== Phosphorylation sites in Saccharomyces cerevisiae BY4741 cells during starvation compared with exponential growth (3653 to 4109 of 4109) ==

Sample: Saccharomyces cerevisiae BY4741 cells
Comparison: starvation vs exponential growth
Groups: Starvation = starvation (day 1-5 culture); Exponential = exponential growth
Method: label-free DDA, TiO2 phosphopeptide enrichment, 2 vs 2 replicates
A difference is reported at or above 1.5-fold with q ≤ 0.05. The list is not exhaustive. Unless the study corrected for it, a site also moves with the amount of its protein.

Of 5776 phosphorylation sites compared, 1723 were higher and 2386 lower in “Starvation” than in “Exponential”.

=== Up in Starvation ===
Gene name	Residue	Accession	Fold change	Same direction in	q
CTR1	S335	P49573	1.9x	2/2	0.03
RAV1	S1244 and/or S1248	P47104	1.9x	2/2	0.03
YFR016C	S202	P43597	1.9x	2/2	0.02
CBF1	T138	P17106	1.9x	2/2	0.006
KKQ8	S33	P36004	1.9x	2/2	0.04
NIS1	S302	P53939	1.9x	2/2	0.04
CHS5	S573	Q12114	1.9x	2/2	0.01
BUG1	S87	Q12191	1.9x	2/2	0.01
TCO89	T52	Q08921	1.9x	2/2	0.01
PAL1	S197	Q05518	1.9x	2/2	0.03
YGR237C	S127	P50089	1.9x	2/2	0.005
IST2	S847	P38250	1.9x	2/2	0.005
FPR4	S82	Q06205	1.9x	2/2	0.008
SKG3	S571	Q06315	1.9x	2/2	0.04
MDS3	S781	P53094	1.9x	2/2	0.006
MDS3	S770	P53094	1.9x	2/2	0.006
EFR3	S564	Q03653	1.9x	2/2	0.01
DED1	S543	P06634	1.9x	2/2	0.008
YBR225W	S108	P38321	1.9x	2/2	0.01
FAR11	S524 and/or S528	P53917	1.9x	2/2	0.01
ILS1	S1059	P09436	1.9x	2/2	0.03
RIM15	S1048	P43565	1.9x	2/2	0.04
CTR86	S559	P25355	1.9x	2/2	0.01
RIM15	S1502	P43565	1.9x	2/2	0.01
UME6	S251	P39001	1.9x	2/2	0.02
LAM6	S591	Q08001	1.9x	2/2	0.01
BMH2	S104	P34730	1.9x	2/2	0.02
SLA1	T984	P32790	1.9x	2/2	0.005
YPI1	S22	P43587	1.9x	2/2	0.01
ESC1	S1178	Q03661	1.9x	2/2	0.006
BAP2	S4	P38084	1.9x	2/2	0.01
UBP3	S360	Q01477	1.9x	2/2	0.04
IGO1	S105	P53897	1.9x	2/2	0.007
ARG1	T173	P22768	1.9x	2/2	0.04
ATG1	S647	P53104	1.9x	2/2	0.006
SGT1	S168	Q08446	1.9x	2/2	0.01
CMK1	S417	P27466	1.9x	2/2	0.01
TY1B-PR3	S1093	P0C2J1	1.9x	2/2	0.01
LAS17	S337	Q12446	1.9x	2/2	0.01
YPR022C	S441	Q12139	1.9x	2/2	0.01
NOP13	S335	P53883	1.9x	2/2	0.009
MSB1	S660	P21339	1.9x	2/2	0.01
PSP2	S340	P50109	1.9x	2/2	0.03
RCK2	S32	P38623	1.9x	2/2	0.01
SFB3	S52	P38810	1.9x	2/2	0.04
LDB16	S241	P25587	1.9x	2/2	0.01
YEF3	S642	P16521	1.9x	2/2	0.03
TGL1	S521	P34163	1.9x	2/2	0.006
ESC1	S532	Q03661	1.9x	2/2	0.006
BUD6	S347	P41697	1.9x	2/2	0.02
AIM21	S476	P40563	1.9x	2/2	0.01
YLR363W-A	S51	Q3E747	1.9x	2/2	0.03
SLA1	T993	P32790	1.8x	2/2	0.006
NCL1	S667	P38205	1.8x	2/2	0.02
DCP2	S778	P53550	1.8x	2/2	0.03
TCO89	S206	Q08921	1.8x	2/2	0.008
PLP1	S224	Q04004	1.8x	2/2	0.02
NOP12	S70	Q08208	1.8x	2/2	0.04
ESC1	S1098	Q03661	1.8x	2/2	0.01
BCY1	S145	P07278	1.8x	2/2	0.03
EDE1	S1096	P34216	1.8x	2/2	0.007
EIS1	S649	Q05050	1.8x	2/2	0.02
YGR237C	S679	P50089	1.8x	2/2	0.02
NOP7	T305	P53261	1.8x	2/2	0.02
DED1	S576	P06634	1.8x	2/2	0.01
PBS2	S68	P08018	1.8x	2/2	0.005
FPK1	S35	P53739	1.8x	2/2	0.01
PTK2	T588	P47116	1.8x	2/2	0.01
NBP1	S260	P52919	1.8x	2/2	0.02
MDS3	T795	P53094	1.8x	2/2	0.02
KIN1	S966	P13185	1.8x	2/2	0.02
ESC1	S1176	Q03661	1.8x	2/2	0.01
RPL8B	S126	P29453	1.8x	2/2	0.02
ZRG17	S137	P53735	1.8x	2/2	0.01
YCK1	S523	P23291	1.8x	2/2	0.05
REG1	S769	Q00816	1.8x	2/2	0.009
YAP1	S9	P19880	1.8x	2/2	0.02
PMD1	S785	P32634	1.8x	2/2	0.01
SKY1	S366	Q03656	1.8x	2/2	0.02
CUE5	S351	Q08412	1.8x	2/2	0.01
NPA3	S308	P47122	1.8x	2/2	0.02
AKL1	S1048	P38080	1.8x	2/2	0.008
ARP4	S349	P80428	1.8x	2/2	0.03
MDS3	T1203	P53094	1.8x	2/2	0.02
AKL1	S434	P38080	1.8x	2/2	0.04
ROM2	S144	P51862	1.8x	2/2	0.01
BBP1	S112	Q12365	1.8x	2/2	0.03
MTC1	S75	P47018	1.8x	2/2	0.03
DDR48	S416	P18899	1.8x	2/2	0.04
YCK2	S455	P23292	1.8x	2/2	0.04
SAC6	S466	P32599	1.8x	2/2	0.03
CMK1	S429	P27466	1.8x	2/2	0.05
TCO89	S290	Q08921	1.8x	2/2	0.02
YKR018C	S380	P36114	1.8x	2/2	0.01
PLP1	S226	Q04004	1.8x	2/2	0.02
RSC4	S199	Q02206	1.8x	2/2	0.03
KKQ8	S37	P36004	1.8x	2/2	0.01
AGE2	S183	P40529	1.8x	2/2	0.01
SEC16	S663	P48415	1.8x	2/2	0.04
BRE5	S187	P53741	1.8x	2/2	0.03
CDC25	S154	P04821	1.8x	2/2	0.02
BCK1	S491	Q01389	1.8x	2/2	0.03
ACC1	S1157	Q00955	1.8x	2/2	0.03
NOT5	S256	Q12514	1.8x	2/2	0.01
BUD14	S670	P27637	1.8x	2/2	0.03
NVJ2	S646	Q06833	1.8x	2/2	0.02
PFK1	S166	P16861	1.8x	2/2	0.04
NBP2	S235	Q12163	1.8x	2/2	0.01
SET3	S207	P36124	1.8x	2/2	0.01
RPS17B	S125	P14127	1.7x	2/2	0.04
JIP4	S360	Q03361	1.7x	2/2	0.02
SSA1	S151	P10591	1.7x	2/2	0.04
CYS4	S350	P32582	1.7x	2/2	0.04
SND1	S412	Q04007	1.7x	2/2	0.02
OSH2	S787	Q12451	1.7x	2/2	0.008
LYS21	T410	Q12122	1.7x	2/2	0.02
PFK26	T157	P40433	1.7x	2/2	0.04
BUD14	S376	P27637	1.7x	2/2	0.03
TFG2	S28	P41896	1.7x	2/2	0.02
STE50	S211	P25344	1.7x	2/2	0.02
LCB5	S63	Q06147	1.7x	2/2	0.02
UTP20	S1827	P35194	1.7x	2/2	0.03
SAP190	S604	P36123	1.7x	2/2	0.02
VID27	S222	P40157	1.7x	2/2	0.02
ZEO1	S110	Q08245	1.7x	2/2	0.05
MCK1	S24	P21965	1.7x	2/2	0.02
MDR1	S764	P53258	1.7x	2/2	0.01
PRS5	S332	Q12265	1.7x	2/2	0.03
NPR1	S141	P22211	1.7x	2/2	0.02
DAM1	S268	P53267	1.7x	2/2	0.03
FRA1	S69	Q07825	1.7x	2/2	0.03
DEF1	S260	P35732	1.7x	2/2	0.02
YCF1	S873	P39109	1.7x	2/2	0.04
NTH1	S83	P32356	1.7x	2/2	0.05
DED1	S539	P06634	1.7x	2/2	0.03
MDG1	S160	P53885	1.7x	2/2	0.03
PTK2	S623	P47116	1.7x	2/2	0.02
WHI4	S274	Q07655	1.7x	2/2	0.02
PUF3	S515	Q07807	1.6x	2/2	0.03
SLA2	T294	P33338	1.6x	2/2	0.02
PFK1	S179	P16861	1.6x	2/2	0.04
PAH1	S511	P32567	1.6x	2/2	0.04
SET1	S655 and/or T659	P38827	1.6x	2/2	0.04
SWH1	S708	P35845	1.6x	2/2	0.01
YPL150W	S614	Q12152	1.6x	2/2	0.03
SBE22	S517	P38814	1.6x	2/2	0.03
TFG2	S34	P41896	1.6x	2/2	0.02
RPH1	S430	P39956	1.6x	2/2	0.03
SEG1	S48	Q04279	1.6x	2/2	0.04
PIN4	S653	P34217	1.6x	2/2	0.03
WHI4	S283	Q07655	1.6x	2/2	0.02
LAM5	S140	P43560	1.6x	2/2	0.02
YRA1	T58	Q12159	1.6x	2/2	0.05
FBA1	T290	P14540	1.6x	2/2	0.04
AGE2	T182	P40529	1.6x	2/2	0.04
NUP159	S404	P40477	1.6x	2/2	0.02
SHM2	T20	P37291	1.6x	2/2	0.04
SWH1	S712	P35845	1.6x	2/2	0.01
MAF1	S346	P41910	1.6x	2/2	0.03
RIA1	S430	P53893	1.6x	2/2	0.03
FIP1	S50	P45976	1.6x	2/2	0.02
TRP5	S706	P00931	1.6x	2/2	0.03
EDE1	S1087	P34216	1.6x	2/2	0.03
RCN2	S110	Q12044	1.6x	2/2	0.02
BBC1	S647	P47068	1.6x	2/2	0.03
YHR177W	S210 and/or S212	P38867	1.6x	2/2	0.04
SBE2	S532	P42223	1.6x	2/2	0.03
APL5	S703	Q08951	1.6x	2/2	0.02
SCD5	S564	P34758	1.6x	2/2	0.04
RPN8	S319	Q08723	1.6x	2/2	0.02
HRK1	S139	Q08732	1.6x	2/2	0.01
ZEO1	S40	Q08245	1.5x	2/2	0.01
TDH3	T227	P00359	1.5x	2/2	0.05
NAB6	S464	Q03735	1.5x	2/2	0.03
AHP1	S30	P38013	1.5x	2/2	0.03
SPT5	S1058	P27692	1.5x	2/2	0.04
ROD1	S720	Q02805	1.5x	2/2	0.03
SSB1	T440	P11484	1.5x	2/2	0.05
BDF1	S270	P35817	1.5x	2/2	0.01
VAC7	S648	P53950	1.5x	2/2	0.04
KIC1	T1073	P38692	1.5x	2/2	0.03
KIN82	S206	P25341	1.5x	2/2	0.04
TOP2	S1356	P06786	1.5x	2/2	0.03
SIC1	S201	P38634	1.5x	2/2	0.03

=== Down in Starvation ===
Symbol	Residue	Protein id	Fold change	Same direction in	q
RPS21B	S86	Q3E754	2.1x	2/2	0.03
HAL5	S280	P38970	2.1x	2/2	0.007
YDR239C	S784	Q03780	2.1x	2/2	0.04
YHR131C	S616	P38835	2.1x	2/2	0.02
REG1	S583	Q00816	2.1x	2/2	0.02
YAP1	S533	P19880	2.1x	2/2	0.02
BAP2	S84	P38084	2.1x	2/2	0.01
MDG1	S291	P53885	2.1x	2/2	0.04
RPS29B	S25	P41058	2.1x	2/2	0.02
VPS75	S3	P53853	2.1x	2/2	0.02
NPR2	S557 and/or T560 and/or S563	P39923	2.1x	2/2	0.009
VPS27	S495	P40343	2.1x	2/2	0.005
PIN4	S655	P34217	2.1x	2/2	0.01
BEM2	S382	P39960	2x	2/2	0.01
SKP2	T474	P42843	2x	2/2	0.02
TBS1	S214	P38114	2x	2/2	0.01
BNI4	S91	P53858	2x	2/2	0.01
SUI2	S294	P20459	2x	2/2	0.004
OPY2	S285	Q06810	2x	2/2	0.03
PXL1	S46	P36166	2x	2/2	0.05
MUK1	S185	Q02866	2x	2/2	0.006
FRA1	S70	Q07825	2x	2/2	0.02
NIP1	S103	P32497	2x	2/2	0.01
RAS2	S238	P01120	2x	2/2	0.008
CRP1	S444	P38845	2x	2/2	0.03
SAP1	S427	P39955	2x	2/2	0.02
SBE2	S474	P42223	2x	2/2	0.01
SEC7	S1220	P11075	2x	2/2	0.03
NUP1	T561	P20676	2x	2/2	0.01
NOP13	S2	P53883	2x	2/2	0.01
REG1	S483	Q00816	2x	2/2	0.02
ORC1	S237	P54784	2x	2/2	0.02
HGH1	S378	P48362	2x	2/2	0.02
SKT5	T564	P34226	2x	2/2	0.01
SAR1	S157	P20606	2x	2/2	0.009
LCB4	S451 and/or S455	Q12246	2x	2/2	0.02
AIM21	S675	P40563	2x	2/2	0.009
MSH6	S150	Q03834	2x	2/2	0.01
IRA2	S1018	P19158	2x	2/2	0.02
FLC1	S707	Q08967	2x	2/2	0.02
KRI1	S177	P42846	2x	2/2	0.01
BOI1	S525	P38041	2x	2/2	0.04
NUP60	S197	P39705	2x	2/2	0.01
CHO1	S46	P08456	2x	2/2	0.006
NUM1	S2353	Q00402	2x	2/2	0.01
CYR1	S562	P08678	2x	2/2	0.03
GIS4	S642	Q04233	2x	2/2	0.02
NAP1	S177	P25293	2x	2/2	0.03
ALR1	S817	Q08269	2x	2/2	0.01
MET4	S564	P32389	2x	2/2	0.007
VSB1	S140	P53273	2x	2/2	0.01
BUD3	S1183	P25558	2x	2/2	0.04
MSC3	S130	Q05812	2x	2/2	0.02
ASH1	S56	P34233	2x	2/2	0.009
TPA1	S293	P40032	2x	2/2	0.04
SPC42	T357	P36094	2x	2/2	0.006
SIP1	S51	P32578	2x	2/2	0.01
BAP2	S21	P38084	2x	2/2	0.01
RPL4A	S293	P10664	2x	2/2	0.04
FPR4	S80	Q06205	2x	2/2	0.008
RCO1	S683	Q04779	2x	2/2	0.008
VAC7	S599	P53950	2x	2/2	0.04
ARB1	S43	P40024	2x	2/2	0.02
MSN2	S582	P33748	2x	2/2	0.005
PSH1	S191	Q12161	2x	2/2	0.02
SSD1	S152	P24276	2x	2/2	0.005
SKY1	S342	Q03656	2x	2/2	0.02
BNI5	S270	P53890	2x	2/2	0.009
RTT106	S408	P40161	2x	2/2	0.01
ENT3	S407	P47160	2x	2/2	0.03
NUP2	S572	P32499	2x	2/2	0.05
SIP1	S302	P32578	2x	2/2	0.02
RPN1	T24	P38764	2x	2/2	0.007
RPL5	S176	P26321	1.9x	2/2	0.03
YLR257W	S240	Q06146	1.9x	2/2	0.01
BBC1	S640	P47068	1.9x	2/2	0.03
ASC1	S120	P38011	1.9x	2/2	0.02
PIN4	S638	P34217	1.9x	2/2	0.004
NUP2	S203	P32499	1.9x	2/2	0.02
ENT4	S155	Q07872	1.9x	2/2	0.03
VTC2	S615	P43585	1.9x	2/2	0.005
UBP1	S530	P25037	1.9x	2/2	0.005
RLM1	S120	Q12224	1.9x	2/2	0.02
CDC34	S282	P14682	1.9x	2/2	0.01
GCD11	S312	P32481	1.9x	2/2	0.02
PMA1	T912	P05030	1.9x	2/2	0.02
MAF1	S101	P41910	1.9x	2/2	0.03
MSO1	S110	P53604	1.9x	2/2	0.01
RPS3	T207	P05750	1.9x	2/2	0.05
BNI1	S311	P41832	1.9x	2/2	0.008
SPT6	S134	P23615	1.9x	2/2	0.03
POL1	S274	P13382	1.9x	2/2	0.04
SEG1	S669	Q04279	1.9x	2/2	0.05
YPR089W	S814	O13585	1.9x	2/2	0.01
SAS10	S316	Q12136	1.9x	2/2	0.01
ATG13	S646	Q06628	1.9x	2/2	0.02
PSH1	T310	Q12161	1.9x	2/2	0.005
HAL5	T157	P38970	1.9x	2/2	0.01
ATG23	S429	Q06671	1.9x	2/2	0.01
PAL1	S49	Q05518	1.9x	2/2	0.02
NRG1	S163	Q03125	1.9x	2/2	0.006
PRP22	S293	P24384	1.9x	2/2	0.02
GYP1	S91	Q08484	1.9x	2/2	0.02
TUS1	S27	Q06412	1.9x	2/2	0.02
SPA2	T240	P23201	1.9x	2/2	0.01
YSC84	S274	P32793	1.9x	2/2	0.03
NUP159	S735	P40477	1.9x	2/2	0.01
YLR257W	S242	Q06146	1.9x	2/2	0.01
RPP2A	S49	P05319	1.9x	2/2	0.01
LRE1	S373	P25579	1.9x	2/2	0.02
MUK1	S523	Q02866	1.9x	2/2	0.01
NET1	S439	P47035	1.9x	2/2	0.01
KRI1	S184 and/or S185	P42846	1.9x	2/2	0.01
YLR257W	S238	Q06146	1.9x	2/2	0.01
CDC33	S28	P07260	1.9x	2/2	0.01
EDE1	S1100	P34216	1.9x	2/2	0.007
MRC1	S807	P25588	1.9x	2/2	0.01
UBP1	S638	P25037	1.9x	2/2	0.008
BEM2	S924	P39960	1.9x	2/2	0.04
MMS4	S56	P38257	1.9x	2/2	0.02
RAD52	S302	P06778	1.9x	2/2	0.01
NBP1	S251 and/or S253	P52919	1.9x	2/2	0.01
SAC7	S435	P17121	1.9x	2/2	0.02
UBP1	S531	P25037	1.9x	2/2	0.005
LTE1	S249	P07866	1.8x	2/2	0.02
MAK21	S127	Q12176	1.8x	2/2	0.02
RRP12	S1059	Q12754	1.8x	2/2	0.02
PSR1	S110	Q07800	1.8x	2/2	0.02
TCB3	S1354	Q03640	1.8x	2/2	0.05
BUD6	S233	P41697	1.8x	2/2	0.009
EDE1	S1069	P34216	1.8x	2/2	0.05
SIN3	S1483	P22579	1.8x	2/2	0.04
LCB5	S55	Q06147	1.8x	2/2	0.04
LAG1	S24	P38703	1.8x	2/2	0.01
DSF2	T326	P38213	1.8x	2/2	0.02
RGC1	S481	Q06108	1.8x	2/2	0.01
SFP1	S170	P32432	1.8x	2/2	0.02
TY1B-PR3	S1162	P0C2J1	1.8x	2/2	0.04
IOC4	S461	Q04213	1.8x	2/2	0.01
DPS1	S301	P04802	1.8x	2/2	0.03
RTK1	S104	Q12100	1.8x	2/2	0.03
JSN1	S160	P47135	1.8x	2/2	0.02
SEG2	S187	P34250	1.8x	2/2	0.02
HCM1	S501	P25364	1.8x	2/2	0.02
SSZ1	S480	P38788	1.8x	2/2	0.006
SNT1	T796	P25357	1.8x	2/2	0.02
PAL1	S64	Q05518	1.8x	2/2	0.04
SMY1	S570	P32364	1.8x	2/2	0.01
PAH1	S810	P32567	1.8x	2/2	0.02
TY1B-PR3	S1099	P0C2J1	1.8x	2/2	0.03
FPR3	S81	P38911	1.8x	2/2	0.02
MAK21	S130	Q12176	1.8x	2/2	0.02
ESC2	S76	Q06340	1.8x	2/2	0.01
NUP60	S10	P39705	1.8x	2/2	0.03
TOF1	S1213	P53840	1.8x	2/2	0.01
SLM2	T592	P53955	1.8x	2/2	0.04
SPO14	S1461	P36126	1.8x	2/2	0.03
SUP35	S571	P05453	1.8x	2/2	0.02
SYH1	S27	Q02875	1.8x	2/2	0.01
TOF2	S366	Q02208	1.8x	2/2	0.05
YNL050C	S25	P53952	1.8x	2/2	0.04
YBR287W	S228	P38355	1.8x	2/2	0.03
SMY1	S190	P32364	1.8x	2/2	0.02
HAL5	S233	P38970	1.8x	2/2	0.02
UME6	S318	P39001	1.8x	2/2	0.03
SSK2	T1573	P53599	1.8x	2/2	0.02
SRM1	S136	P21827	1.8x	2/2	0.03
IVY1	S15	Q04934	1.8x	2/2	0.02
RFC1	S40	P38630	1.7x	2/2	0.01
KEL1	S748	P38853	1.7x	2/2	0.02
LRS4	S333	Q04087	1.7x	2/2	0.05
SMY1	S566	P32364	1.7x	2/2	0.01
PHO91	S311	P27514	1.7x	2/2	0.01
SEC16	S1611	P48415	1.7x	2/2	0.01
BIM1	S148	P40013	1.7x	2/2	0.02
MIF2	S325	P35201	1.7x	2/2	0.02
KCS1	S117	Q12494	1.7x	2/2	0.03
SEC16	S1578	P48415	1.7x	2/2	0.02
RPS17B	S89	P14127	1.7x	2/2	0.02
MSC3	S102 and/or S105	Q05812	1.7x	2/2	0.02
LYS20	S410	P48570	1.7x	2/2	0.02
NUD1	S192	P32336	1.7x	2/2	0.02
SPP41	S1014	P38904	1.7x	2/2	0.02
YSC84	S301	P32793	1.7x	2/2	0.02
RPS19B	S20	P07281	1.7x	2/2	0.03
NUM1	S2217	Q00402	1.7x	2/2	0.03
CTR9	S1015	P89105	1.7x	2/2	0.03
FLC3	S616	P53121	1.7x	2/2	0.03
YCK3	S408	P39962	1.7x	2/2	0.01
CBF1	S156	P17106	1.7x	2/2	0.02
NAP1	S140	P25293	1.7x	2/2	0.03
HRP1	S2 and/or S3	Q99383	1.7x	2/2	0.03
PMA1	T918	P05030	1.7x	2/2	0.02
MDG1	S288	P53885	1.7x	2/2	0.04
YDR239C	S363	Q03780	1.7x	2/2	0.03
NET1	S1059	P47035	1.7x	2/2	0.05
TPK3	S15	P05986	1.7x	2/2	0.04
PEX25	S51	Q02969	1.7x	2/2	0.03
DEF1	S273	P35732	1.7x	2/2	0.02
RPN1	S178	P38764	1.7x	2/2	0.02
CBF5	S47	P33322	1.7x	2/2	0.02
ECM21	S1035	P38167	1.7x	2/2	0.03
EIS1	S791	Q05050	1.7x	2/2	0.04
NTH1	S20	P32356	1.7x	2/2	0.01
CHO1	S47	P08456	1.7x	2/2	0.03
GPR1	S903	Q12361	1.7x	2/2	0.02
SPN1	S89	Q06505	1.7x	2/2	0.04
RTG3	S126	P38165	1.7x	2/2	0.04
SEC16	S1511	P48415	1.7x	2/2	0.01
NUP1	S20	P20676	1.7x	2/2	0.03
BNI5	T274	P53890	1.7x	2/2	0.03
YAP3	S133	P38749	1.7x	2/2	0.04
PDA1	S313	P16387	1.7x	2/2	0.04
VPS13	S1731	Q07878	1.7x	2/2	0.02
YCK3	S431	P39962	1.7x	2/2	0.03
TRM44	S107	Q02648	1.7x	2/2	0.03
HIR1	S610	P32479	1.7x	2/2	0.02
SKG3	T599	Q06315	1.7x	2/2	0.03
CIC1	S7	P38779	1.7x	2/2	0.02
PPZ2	S299	P33329	1.7x	2/2	0.02
RPL16A	S188	P26784	1.7x	2/2	0.02
VTA1	S196	Q06263	1.7x	2/2	0.04
BUD3	S777	P25558	1.7x	2/2	0.04
UME6	S141	P39001	1.7x	2/2	0.01
IST2	S764	P38250	1.7x	2/2	0.05
JSN1	S129 and/or T131	P47135	1.6x	2/2	0.04
IST1	S244	P53843	1.6x	2/2	0.01
POG1	S152	P40473	1.6x	2/2	0.02
RFC1	T38	P38630	1.6x	2/2	0.03
SWH1	S678	P35845	1.6x	2/2	0.01
PWP2	S651	P25635	1.6x	2/2	0.03
SSD1	S319	P24276	1.6x	2/2	0.02
PTK2	S711	P47116	1.6x	2/2	0.03
YNL208W	S70	P40159	1.6x	2/2	0.03
ITR1	S35	P30605	1.6x	2/2	0.02
NGG1	S134	P32494	1.6x	2/2	0.02
LRE1	S156	P25579	1.6x	2/2	0.04
TIF4631	S948	P39935	1.6x	2/2	0.04
PMD1	S1664	P32634	1.6x	2/2	0.05
UBP3	S339	Q01477	1.6x	2/2	0.02
TGL4	S55	P36165	1.6x	2/2	0.03
YHR127W	S96	P38833	1.6x	2/2	0.02
AFT1	S181	P22149	1.6x	2/2	0.02
ITR1	S46	P30605	1.6x	2/2	0.03
CAF20	S78	P12962	1.6x	2/2	0.02
NRD1	S265	P53617	1.6x	2/2	0.01
SEG1	S461	Q04279	1.6x	2/2	0.03
SUR1	S349	P33300	1.6x	2/2	0.02
HRK1	S152	Q08732	1.6x	2/2	0.04
TY1B-NL1	T421	Q12112	1.6x	2/2	0.04
CYK3	S209	Q07533	1.6x	2/2	0.04
TPO4	S44	Q12256	1.6x	2/2	0.02
SCS2	S106	P40075	1.6x	2/2	0.04
SFL1	S161	P20134	1.6x	2/2	0.05
SEC16	S678	P48415	1.6x	2/2	0.02
CYC8	S741	P14922	1.6x	2/2	0.02
CYC8	S817	P14922	1.6x	2/2	0.03
NPL6	S86	P32832	1.6x	2/2	0.05
NHA1	T663 and/or S665	Q99271	1.6x	2/2	0.05
BUD3	S1085	P25558	1.6x	2/2	0.02
NOB1	S183	Q08444	1.6x	2/2	0.05
YMR124W	S293	P39523	1.5x	2/2	0.04
KCC4	S497	P25389	1.5x	2/2	0.04
STB6	S514	P36085	1.5x	2/2	0.04
CBK1	S63	P53894	1.5x	2/2	0.03
SPO24	S63	Q3E752	1.5x	2/2	0.04
SAH1	T393	P39954	1.5x	2/2	0.05
IRE1	S635	P32361	1.5x	2/2	0.04
HAL5	S229	P38970	1.5x	2/2	0.05
SKT5	S136	P34226	1.5x	2/2	0.04
YGR237C	S398	P50089	1.5x	2/2	0.04
CBK1	S66	P53894	1.5x	2/2	0.04
PMD1	S1356	P32634	1.5x	2/2	0.03